## Pik3ca – Phosphatidylinositol 4,5-bisphosphate 3-kinase catalytic subunit alpha isoform in Mus musculus

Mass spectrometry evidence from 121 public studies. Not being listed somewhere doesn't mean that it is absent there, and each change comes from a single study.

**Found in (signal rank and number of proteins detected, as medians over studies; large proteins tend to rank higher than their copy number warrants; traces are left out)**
nucleus accumbens; #1400 of 5400 (1 study)
T cells; #1900 of 7400 (1 study)
embryo head; #2200 of 7400 (1 study)
MII oocytes; #1800 of 5200 (2 studies, 810 to 2900)
cortical neurons (Mus musculus with West Nile virus); #1900 of 4800 (1 study)
glomeruli; #2700 of 9700 (1 study)
late 1-cell embryo; #2000 of 5200 (2 studies, 850 to 3100)
late 2-cell embryo; #2100 of 5200 (2 studies, 860 to 3300)
Hepa 1-6 cells; #2700 of 7800 (1 study)
heart left ventricle; #2700 of 5100 (1 study)
spinal cord; #2600 of 4600 (2 studies, 1100 to 4100)
podocytes; #3300 of 7400 (1 study)
thalamus; #3600 of 8800 (1 study)
prefrontal cortex; #3100 of 6200 (1 study)
thoracic aorta; #3500 of 7900 (1 study)
BV-2 cells; #3600 of 8100 (1 study)
B cells; #3500 of 7500 (1 study)
striatum; #3300 of 6500 (5 studies, 3200 to 4600)
cortical neurons; #3200 of 5900 (4 studies, 1700 to 4200)
liver sinusoidal endothelial cells; #3400 of 6500 (1 study)
cerebral cortex; #3500 of 6900 (6 studies, 1900 to 4200)
activated B cells; #3800 of 7800 (2 studies, 3800 to 3900)
lung fibroblasts; #3700 of 7100 (1 study)
colon epithelial cells; #3900 of 7700 (1 study)
corpus callosum; #2900 of 4500 (1 study)
ML-1 cells; #3700 of 7000 (1 study)
hippocampal neurons; #3800 of 7300 (2 studies, 3700 to 3900)
LLC cells; #3300 of 5500 (1 study)
kidney glomerulus; #4200 of 8800 (1 study)
B16-F10 cells; #3800 of 7400 (1 study)
brain; #3600 of 6600 (15 studies, middle half 3100 to 4300)
kidney; #3600 of 6300 (6 studies, 1400 to 5700)
brain endothelial cells; #3400 of 5500 (1 study)
lung adenocarcinoma cells; #3400 of 5500 (1 study)
B16 cells; #3400 of 5600 (1 study)
midbrain; #3300 of 5100 (1 study)
retina; #3600 of 6100 (3 studies, 2300 to 3800)
primary neurons; #4500 of 9200 (1 study)
embryonic cerebral cortex; #3700 of 6200 (2 studies, 2900 to 4400)
embryonic fibroblasts; #3900 of 6900 (5 studies, 2500 to 4600)
liver; #4000 of 7300 (12 studies, middle half 3300 to 4500)
forebrain; #4100 of 7600 (1 study)
cerebellum; #3800 of 6600 (5 studies, 3600 to 4300)
soleus muscle; #3400 of 5000 (2 studies, 3300 to 3500)
hippocampus; #4000 of 6900 (8 studies, middle half 3900 to 4100)
lung; #4300 of 7400 (8 studies, middle half 3400 to 4500)
subcutaneous adipose tissue; #4700 of 8700 (1 study)
colon; #4900 of 9400 (2 studies, 4700 to 5100)
visceral adipose tissue; #4700 of 8700 (1 study)
diaphragm; #4000 of 6100 (1 study)
hypothalamus; #4300 of 6600 (2 studies, 3800 to 4800)
tenocytes; #4200 of 6200 (1 study)
small intestine; #4400 of 6900 (1 study)
bone marrow-derived macrophages; #4300 of 6300 (3 studies, 1100 to 5100)
spinal cord macrophages; #5000 of 8400 (1 study)
spleen; #5000 of 8100 (3 studies, 4300 to 5700)
blood progenitor cells; #5100 of 8300 (1 study)
MIN6 cells; #5300 of 8300 (1 study)
brown adipose tissue; #4900 of 7000 (2 studies, 4200 to 5500)
C2C12 cells; #5000 of 7200 (1 study)
microglia; #5100 of 7400 (1 study)
thymus; #5300 of 7900 (2 studies, 5200 to 5500)
anterior presomitic mesoderm; #5200 of 7500 (1 study)

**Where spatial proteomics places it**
plasma membrane; E14TG2a cells

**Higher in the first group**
primary CD4+ T cells from mice transduced with a Foxk1 vector vs primary CD4+ T cells from mice transduced with an empty vector; FOXK1 overexpression vs empty vector, both activated with CD3/CD28 for 48 h: 1.6× (n=4)
decellularized extracellular matrix of colon from mice; DSS colitis day 80 vs healthy: 2.5× (n=5)
neocortex lysate of CD-1 mice; E15.5 vs E14: 1.9× (n=3)
pancreatic islets of female mice; beta-cell Vps41 knockout vs floxed control: 1.8× (n=3)

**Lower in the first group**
B cells purified from lymph nodes of adult C57BL/6 mice; anti-IgM (40 h) vs naive: 2.4× (n=3)
B cells purified from lymph nodes of adult C57BL/6 mice; anti-IgM + anti-CD40 (40 h) vs naive: 1.9× (n=3)
EpCAM+ colonic epithelial cells sorted from distal colon of C57BL/6 mice; wild-type C. rodentium-attached cells (6 dpi) vs uninfected: 1.3× (n=3)
EpCAM+ colonic epithelial cells sorted from distal colon of C57BL/6 mice; CRM12 C. rodentium-attached cells (6 dpi) vs uninfected: 1.5× (n=3)

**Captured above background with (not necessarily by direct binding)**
biotinylated proteins captured from hippocampal CA1 pyramidal neurons of mice; Homer1 intrabody-TurboID vs control TurboID: 4.7× (n=4)
streptavidin pull-downs from prostate of mice; Avi-PLEKHS1 pull-down vs untagged control pull-down, Pten wild type: 2.1× (n=2)
streptavidin pull-downs from prostate of mice; Avi-PLEKHS1 pull-down vs untagged control pull-down, Pten knockout: 5.7× (n=3)

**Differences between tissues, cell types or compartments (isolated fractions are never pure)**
Mus musculus; isolated brain endothelial cells vs full brain tissue: 2.8× lower (n=4)

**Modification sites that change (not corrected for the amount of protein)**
Y317 phosphotyrosine (P42337): mouse NMuMG mammary epithelial cells stably expressing the indicated construct; Fgfr2 lacking exon 18 vs full-length Fgfr2: 1.7× higher (n=3)